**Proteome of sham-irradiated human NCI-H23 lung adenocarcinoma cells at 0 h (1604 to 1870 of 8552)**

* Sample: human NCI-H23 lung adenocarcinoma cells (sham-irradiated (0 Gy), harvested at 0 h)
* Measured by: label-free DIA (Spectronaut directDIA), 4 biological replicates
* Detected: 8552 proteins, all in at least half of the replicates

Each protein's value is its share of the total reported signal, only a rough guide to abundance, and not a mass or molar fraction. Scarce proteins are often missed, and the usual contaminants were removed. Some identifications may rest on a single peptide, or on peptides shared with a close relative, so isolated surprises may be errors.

PSMD14 (26S proteasome non-ATPase regulatory subunit 14): 88 ppm; MECR (Enoyl-[acyl-carrier-protein] reductase, mitochondrial): 88 ppm; RRP1B (Ribosomal RNA processing protein 1 homolog B): 88 ppm; ZFR (Zinc finger RNA-binding protein): 88 ppm; ANO6 (Anoctamin-6): 88 ppm; CEBPB (CCAAT/enhancer-binding protein beta): 88 ppm; PPP1CB (Serine/threonine-protein phosphatase PP1-beta catalytic subunit): 88 ppm; COX15 (Heme A synthase COX15): 88 ppm; JPT2 (Jupiter microtubule associated homolog 2): 88 ppm; ACOT8 (Acyl-coenzyme A thioesterase 8): 88 ppm; SAP18 (Histone deacetylase complex subunit SAP18): 88 ppm; KRTCAP2 (Dolichyl-diphosphooligosaccharide--protein glycosyltransferase subunit KCP2): 88 ppm; CNDP2 (Cytosolic non-specific dipeptidase): 88 ppm; OPA3 (Optic atrophy 3 protein): 88 ppm; GTF3C4 (General transcription factor 3C polypeptide 4): 88 ppm.
RBM28 (RNA-binding protein 28): 88 ppm; SART1 (U4/U6.U5 tri-snRNP-associated protein 1): 88 ppm; AGTRAP (Type-1 angiotensin II receptor-associated protein): 87 ppm; COMT (Catechol O-methyltransferase): 87 ppm; ZC3H14 (Zinc finger CCCH domain-containing protein 14): 87 ppm; MRPS7 (Small ribosomal subunit protein uS7m): 87 ppm; PDE12 (2',5'-phosphodiesterase 12): 87 ppm; SPTLC2 (Serine palmitoyltransferase 2): 87 ppm; BOP1 (Ribosome biogenesis protein BOP1): 87 ppm; CLPTM1 (Putative lipid scramblase CLPTM1): 87 ppm; CEBPZ (CCAAT/enhancer-binding protein zeta): 87 ppm; SDF2L1 (Stromal cell-derived factor 2-like protein 1): 87 ppm; PWP1 (Periodic tryptophan protein 1 homolog): 87 ppm; HDAC1 (Histone deacetylase 1): 87 ppm; DAZAP1 (DAZ-associated protein 1): 87 ppm.
TBL2 (Transducin beta-like protein 2): 87 ppm; SUMF2 (Sulfatase modifying factor 2): 87 ppm; SART3 (Spliceosome associated factor 3, U4/U6 recycling protein): 87 ppm; PDLIM7 (PDZ and LIM domain protein 7): 87 ppm; PIGT (GPI-anchor transamidase component PIGT): 87 ppm; DPY30 (Protein dpy-30 homolog): 87 ppm; NOP58 (Nucleolar protein 58): 87 ppm; FKBP14 (Peptidyl-prolyl cis-trans isomerase FKBP14): 87 ppm; DYNLL1 (Dynein light chain 1, cytoplasmic): 87 ppm; TUBB2A (Tubulin beta-2A chain): 87 ppm; ROCK2 (Rho-associated protein kinase 2): 86 ppm; POLR1E (DNA-directed RNA polymerase I subunit RPA49): 86 ppm; PTPRF (Receptor-type tyrosine-protein phosphatase F): 86 ppm; UBA2 (SUMO-activating enzyme subunit 2): 86 ppm; ENSA (Alpha-endosulfine): 86 ppm.
STX5 (Syntaxin-5): 86 ppm; LARS2 (Leucine--tRNA ligase, mitochondrial): 86 ppm; LSR (Lipolysis-stimulated lipoprotein receptor): 86 ppm; KIFC1 (Kinesin-like protein KIFC1): 86 ppm; BUD31 (Protein BUD31 homolog): 86 ppm; CHMP1B (Charged multivesicular body protein 1b): 85 ppm; PAFAH1B3 (Platelet-activating factor acetylhydrolase IB subunit alpha1): 85 ppm; RAB12 (RAB12, member RAS oncogene family): 85 ppm; ATP6AP2 (Renin receptor): 85 ppm; H1-10 (Histone H1.10): 85 ppm; VPS25 (Vacuolar protein-sorting-associated protein 25): 85 ppm; MPHOSPH10 (U3 small nucleolar ribonucleoprotein protein MPP10): 85 ppm; BYSL (Bystin): 85 ppm; SRM (Spermidine synthase): 85 ppm; FASTKD5 (FAST kinase domain-containing protein 5, mitochondrial): 85 ppm.
DRAP1 (Dr1-associated corepressor): 85 ppm; TP53 (Cellular tumor antigen p53): 85 ppm; VBP1 (Prefoldin subunit 3): 85 ppm; NAA25 (N-alpha-acetyltransferase 25, NatB auxiliary subunit): 85 ppm; MRPS15 (Small ribosomal subunit protein uS15m): 84 ppm; COX17 (Cytochrome c oxidase copper chaperone): 84 ppm; MRPL49 (Large ribosomal subunit protein mL49): 84 ppm; MYCBP (c-Myc-binding protein): 84 ppm; MOB1A (MOB kinase activator 1A): 84 ppm; ATP6V1B2 (V-type proton ATPase subunit B, brain isoform): 84 ppm; CNOT1 (CCR4-NOT transcription complex subunit 1): 84 ppm; NUP160 (Nuclear pore complex protein Nup160): 84 ppm; NCBP2 (Nuclear cap-binding protein subunit 2): 84 ppm; LYRM7 (Complex III assembly factor LYRM7): 84 ppm; CROCC (Rootletin): 84 ppm.
TMEM165 (Putative divalent cation/proton antiporter TMEM165): 84 ppm; HMOX1 (Heme oxygenase 1): 84 ppm; FHL1 (Four and a half LIM domains protein 1): 84 ppm; NOL11 (Nucleolar protein 11): 84 ppm; PRPF31 (U4/U6 small nuclear ribonucleoprotein Prp31): 84 ppm; MRPL48 (Large ribosomal subunit protein mL48): 84 ppm; RAB23 (Ras-related protein Rab-23): 83 ppm; LMF2 (Lipase maturation factor 2): 83 ppm; CHMP2A (Charged multivesicular body protein 2A): 83 ppm; DLGAP5 (Disks large-associated protein 5): 83 ppm; CLPB (Mitochondrial disaggregase): 83 ppm; BOD1L1 (Biorientation of chromosomes in cell division protein 1-like 1): 83 ppm; NDUFAB1 (Acyl carrier protein, mitochondrial): 83 ppm; NFU1 (NFU1 iron-sulfur cluster scaffold homolog, mitochondrial): 83 ppm; DNAJC2 (DnaJ homolog subfamily C member 2): 83 ppm.
NLN (Neurolysin, mitochondrial): 83 ppm; GNAL (Guanine nucleotide-binding protein G(olf) subunit alpha): 83 ppm; AMPD2 (AMP deaminase 2): 83 ppm; FKBP11 (Peptidyl-prolyl cis-trans isomerase FKBP11): 83 ppm; AIMP2 (Aminoacyl tRNA synthase complex-interacting multifunctional protein 2): 83 ppm; PDCD11 (Protein RRP5 homolog): 83 ppm; SEC13 (Protein SEC13 homolog): 83 ppm; PACSIN3 (Protein kinase C and casein kinase substrate in neurons protein 3): 82 ppm; APOOL (MICOS complex subunit MIC27): 82 ppm; FHL2 (Four and a half LIM domains protein 2): 82 ppm; RAB31 (Ras-related protein Rab-31): 82 ppm; UTP4 (U3 small nucleolar RNA-associated protein 4 homolog): 82 ppm; TIMM21 (Mitochondrial import inner membrane translocase subunit Tim21): 82 ppm; SRP68 (Signal recognition particle subunit SRP68): 82 ppm; CAPZA1 (F-actin-capping protein subunit alpha-1): 82 ppm.
SHC1 (SHC-transforming protein 1): 82 ppm; BNIP1 (Vesicle transport protein SEC20): 82 ppm; EMC4 (ER membrane protein complex subunit 4): 82 ppm; SUPV3L1 (ATP-dependent RNA helicase SUPV3L1, mitochondrial): 82 ppm; MPZL1 (Myelin protein zero-like protein 1): 82 ppm; MRPS18B (Small ribosomal subunit protein mS40): 81 ppm; UPP1 (Uridine phosphorylase 1): 81 ppm; FLII (Protein flightless-1 homolog): 81 ppm; NMT1 (Glycylpeptide N-tetradecanoyltransferase 1): 81 ppm; HNRNPLL (Heterogeneous nuclear ribonucleoprotein L-like): 81 ppm; CARS1 (Cysteine--tRNA ligase, cytoplasmic): 81 ppm; MVP (Major vault protein): 81 ppm; MDC1 (Mediator of DNA damage checkpoint protein 1): 81 ppm; WDR5 (WD repeat-containing protein 5): 81 ppm; VAPB (Vesicle-associated membrane protein-associated protein B/C): 81 ppm.
CDK9 (Cyclin-dependent kinase 9): 81 ppm; JCAD (Junctional cadherin 5-associated protein): 81 ppm, found in 3 of 4; DCTN1 (Dynactin subunit 1): 81 ppm; DPY19L1 (Dpy-19 like C-mannosyltransferase 1): 80 ppm; SHPRH (E3 ubiquitin-protein ligase SHPRH): 80 ppm; USP39 (Ubiquitin carboxyl-terminal hydrolase 39): 80 ppm; CTNNB1 (Catenin beta-1): 80 ppm; ARHGAP17 (Rho GTPase-activating protein 17): 80 ppm; GLOD4 (Glyoxalase domain-containing protein 4): 80 ppm; RBM27 (RNA-binding protein 27): 80 ppm; SCAMP4 (Secretory carrier-associated membrane protein 4): 79 ppm; YME1L1 (ATP-dependent zinc metalloprotease YME1L1): 79 ppm; MT-CYB (Cytochrome b): 79 ppm; ZW10 (Centromere/kinetochore protein zw10 homolog): 79 ppm; MRPL50 (Large ribosomal subunit protein mL50): 79 ppm.
SNX6 (Sorting nexin-6): 79 ppm; SURF4 (Surfeit locus protein 4): 79 ppm; NAPG (Gamma-soluble NSF attachment protein): 79 ppm; PFKM (ATP-dependent 6-phosphofructokinase, muscle type): 79 ppm; MAIP1 (m-AAA protease-interacting protein 1, mitochondrial): 79 ppm; SRSF5 (Serine/arginine-rich splicing factor 5): 79 ppm; E7EVH7 (Kinesin light chain): 79 ppm; TMED5 (Transmembrane emp24 domain-containing protein 5): 79 ppm; COPS7A (COP9 signalosome complex subunit 7a): 79 ppm; AK3 (GTP:AMP phosphotransferase AK3, mitochondrial): 79 ppm; G3BP2 (Ras GTPase-activating protein-binding protein 2): 79 ppm; NDUFAF2 (NADH dehydrogenase [ubiquinone] 1 alpha subcomplex assembly factor 2): 79 ppm; WDR70 (WD repeat-containing protein 70): 79 ppm; CYRIB (CYFIP-related Rac1 interactor B): 79 ppm; MMUT (Methylmalonyl-CoA mutase, mitochondrial): 79 ppm.
PEX14 (Peroxisomal membrane protein PEX14): 78 ppm; DCTPP1 (dCTP pyrophosphatase 1): 78 ppm; SRP54 (Signal recognition particle subunit SRP54): 78 ppm; CD58 (Lymphocyte function-associated antigen 3): 78 ppm; RRP1 (Ribosomal RNA processing protein 1 homolog A): 78 ppm; NBN (Nibrin): 78 ppm; AHNAK2 (Protein AHNAK2): 78 ppm; RER1 (Protein RER1): 78 ppm; CKAP5 (Cytoskeleton-associated protein 5): 78 ppm; IVD (Isovaleryl-CoA dehydrogenase, mitochondrial): 78 ppm; TSN (Translin): 78 ppm; AGO1 (Protein argonaute-1): 78 ppm; DDX49 (Probable ATP-dependent RNA helicase DDX49): 78 ppm; PTRH2 (Peptidyl-tRNA hydrolase 2, mitochondrial): 78 ppm; GSS (Glutathione synthetase): 77 ppm.
POLR2F (DNA-directed RNA polymerases I, II, and III subunit RPABC2): 77 ppm; TMEM256 (Transmembrane protein 256): 77 ppm; TMEM41B (Transmembrane protein 41B): 77 ppm; LAS1L (Ribosomal biogenesis protein LAS1L): 77 ppm; MTPAP (Poly(A) RNA polymerase, mitochondrial): 77 ppm; CDK7 (Cyclin-dependent kinase 7): 77 ppm; PSMD4 (26S proteasome non-ATPase regulatory subunit 4): 77 ppm; LMAN2L (VIP36-like protein): 77 ppm; KDM5C (Lysine-specific demethylase 5C): 77 ppm; NENF (Neudesin): 77 ppm; MRPL4 (Large ribosomal subunit protein uL4m): 77 ppm; CHORDC1 (Cysteine and histidine-rich domain-containing protein 1): 77 ppm; MBOAT7 (Membrane-bound acylglycerophosphatidylinositol O-acyltransferase MBOAT7): 77 ppm; CNPY3 (Protein canopy homolog 3): 77 ppm; SOD1 (Superoxide dismutase [Cu-Zn]): 77 ppm.
RBM17 (Splicing factor 45): 77 ppm; PYM1 (Partner of Y14 and mago): 76 ppm; CUL5 (Cullin-5): 76 ppm; PDCD6 (Programmed cell death protein 6): 76 ppm; SEMA4B (Semaphorin-4B): 76 ppm; MACROD1 (ADP-ribose glycohydrolase MACROD1): 76 ppm; EMC8 (ER membrane protein complex subunit 8): 76 ppm; MIPEP (Mitochondrial intermediate peptidase): 76 ppm; NUP54 (Nucleoporin p54): 76 ppm; DUT (Deoxyuridine 5'-triphosphate nucleotidohydrolase, mitochondrial): 76 ppm; BUD23 (18S rRNA (guanine-N(7))-methyltransferase): 76 ppm; MRPS30 (Large ribosomal subunit protein mL65): 76 ppm; PPWD1 (Peptidylprolyl isomerase domain and WD repeat-containing protein 1): 75 ppm; INA (Alpha-internexin): 75 ppm; POLR2L (DNA-directed RNA polymerases I, II, and III subunit RPABC5): 75 ppm.
UBTF (Nucleolar transcription factor 1): 75 ppm; RBBP5 (Retinoblastoma-binding protein 5): 75 ppm; RABL3 (Rab-like protein 3): 75 ppm; F10 (Coagulation factor X): 75 ppm; TMEM126A (Transmembrane protein 126A): 75 ppm; GFUS (GDP-L-fucose synthase): 75 ppm; PRKACA (cAMP-dependent protein kinase catalytic subunit alpha): 75 ppm; METAP2 (Methionine aminopeptidase 2): 75 ppm; LTA4H (Leukotriene A-4 hydrolase): 75 ppm; JUNB (Transcription factor JunB): 75 ppm; EXOSC6 (Exosome complex component MTR3): 75 ppm; MGAT2 (Alpha-1,6-mannosyl-glycoprotein 2-beta-N-acetylglucosaminyltransferase): 75 ppm; UQCRQ (Cytochrome b-c1 complex subunit 8): 75 ppm; USP22 (Ubiquitin carboxyl-terminal hydrolase 22): 74 ppm; MIA3 (Transport and Golgi organization protein 1 homolog): 74 ppm.
ARL6IP1 (ADP-ribosylation factor-like protein 6-interacting protein 1): 74 ppm; PLCB3 (1-phosphatidylinositol 4,5-bisphosphate phosphodiesterase beta-3): 74 ppm; GPX8 (Probable glutathione peroxidase 8): 74 ppm; NMD3 (60S ribosomal export protein NMD3): 74 ppm; TMEM19 (Transmembrane protein 19): 74 ppm; CDCA3 (Cell division cycle-associated protein 3): 74 ppm; PSMD6 (26S proteasome non-ATPase regulatory subunit 6): 74 ppm; MTA3 (Metastasis-associated protein MTA3): 74 ppm; DDX54 (ATP-dependent RNA helicase DDX54): 73 ppm; PBDC1 (Protein PBDC1): 73 ppm; EPHA7 (receptor protein-tyrosine kinase): 73 ppm; GNB1 (Guanine nucleotide-binding protein G(I)/G(S)/G(T) subunit beta-1): 73 ppm; DNAJC7 (DnaJ homolog subfamily C member 7): 73 ppm; MIF (Macrophage migration inhibitory factor): 73 ppm; LAMC1 (Laminin subunit gamma-1): 73 ppm.
CAT (Catalase): 73 ppm; HNRNPH2 (Heterogeneous nuclear ribonucleoprotein H2): 73 ppm; DKC1 (H/ACA ribonucleoprotein complex subunit DKC1): 73 ppm; COPG1 (Coatomer subunit gamma-1): 73 ppm; COPS6 (COP9 signalosome complex subunit 6): 73 ppm; NIT1 (Deaminated glutathione amidase): 73 ppm; CUL4B (Cullin 4B): 73 ppm; ATP6V1C1 (V-type proton ATPase subunit C 1): 73 ppm; CCNB1 (G2/mitotic-specific cyclin-B1): 73 ppm; FAM210A (Protein FAM210A): 73 ppm; STAT3 (Signal transducer and activator of transcription 3): 73 ppm; LUC7L3 (Luc7-like protein 3): 73 ppm; POFUT2 (GDP-fucose protein O-fucosyltransferase 2): 73 ppm; WASL (Actin nucleation-promoting factor WASL): 73 ppm; PDCD10 (Programmed cell death protein 10): 73 ppm.
CPSF1 (Cleavage and polyadenylation specificity factor subunit 1): 72 ppm; RPS23 (Small ribosomal subunit protein uS12): 72 ppm; NACC1 (Nucleus accumbens-associated protein 1): 72 ppm; KIF5C (Kinesin heavy chain isoform 5C): 72 ppm; NIT2 (Omega-amidase NIT2): 72 ppm; WARS2 (Tryptophan--tRNA ligase, mitochondrial): 72 ppm; NARS2 (Asparaginyl-tRNA synthetase): 72 ppm; NUDT8 (Mitochondrial coenzyme A diphosphatase NUDT8): 72 ppm; SAE1 (SUMO-activating enzyme subunit 1): 72 ppm; CCDC134 (Coiled-coil domain-containing protein 134): 72 ppm; CHD8 (Chromodomain-helicase-DNA-binding protein 8): 72 ppm; TXLNA (Alpha-taxilin): 72 ppm; CEPT1 (Choline/ethanolaminephosphotransferase 1): 72 ppm; ACTR1A (Alpha-centractin): 72 ppm; ACTL6A (Actin-like protein 6A): 72 ppm.
CMAS (N-acylneuraminate cytidylyltransferase): 72 ppm; NRDC (Nardilysin): 72 ppm; PEX11B (Peroxisomal membrane protein 11B): 71 ppm; RMDN3 (Regulator of microtubule dynamics protein 3): 71 ppm; FUNDC2 (FUN14 domain-containing protein 2): 71 ppm; GOLGA5 (Golgin subfamily A member 5): 71 ppm; PLD3 (5'-3' exonuclease PLD3): 71 ppm; TMEM205 (Transmembrane protein 205): 71 ppm; DNAJB1 (DnaJ homolog subfamily B member 1): 71 ppm; UTP14A (U3 small nucleolar RNA-associated protein 14 homolog A): 71 ppm; RFT1 (Man(5)GlcNAc(2)-PP-dolichol translocation protein RFT1): 71 ppm; GOLGB1 (Golgin subfamily B member 1): 71 ppm.